## RpL22 – Large ribosomal subunit protein eL22 in Drosophila melanogaster

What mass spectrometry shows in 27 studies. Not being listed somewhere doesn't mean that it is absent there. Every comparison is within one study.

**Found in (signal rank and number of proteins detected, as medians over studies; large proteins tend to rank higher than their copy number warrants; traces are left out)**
- male accessory gland: #50 of 1500 (1 study)
- S2R+ cells: #140 of 4200 (1 study)
- S2 cells: #96 of 1400 (1 study)
- S2 cells (Drosophila melanogaster with Cricket paralysis virus): #92 of 750 (2 studies, 76 to 110)
- embryo: #190 of 1600 (1 study)
- prepupa: #400 of 6900 (1 study)
- head: #340 of 4600 (4 studies, 120 to 470)
- larva: #390 of 5100 (2 studies, 110 to 670)
- whole body: #340 of 3100 (3 studies, 300 to 440)
- flight muscle: #310 of 2200 (1 study)
- female reproductive tract: #270 of 1700 (1 study)
- testis: #590 of 5700 (1 study)
- trachea: #280 of 700 (1 study)
- midgut: #570 of 1400 (3 studies, 320 to 700)
- preblastoderm embryo extract: #1100 of 2500 (1 study)

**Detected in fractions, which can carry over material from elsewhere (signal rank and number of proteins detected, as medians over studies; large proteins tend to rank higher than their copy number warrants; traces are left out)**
- ovarian somatic cells, chromatin: #15 of 690 (1 study)
- S2 cells, lipid droplets: #84 of 4100 (1 study)
- embryo, nucleus: #82 of 3600 (1 study)
- embryo, nuclear matrix: #54 of 1300 (1 study)
- L2-4 cells, final pellet: #100 of 3300 (1 study)
- L2-4 cells, membranes: #120 of 3900 (1 study)
- L2-4 cells, cytoplasm: #110 of 3300 (1 study)
- Kc167 cells, nucleus: #120 of 3600 (1 study)
- L2-4 cells, soluble nuclear extract: #140 of 3800 (1 study)
- L2-4 cells, chromatin: #150 of 3400 (1 study)
- brain, mitochondria: #490 of 2000 (1 study)

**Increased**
- P. entomophila infection (16 h) vs uninfected — dissected guts of adult female Drosophila melanogaster — 1.6-fold (n=5)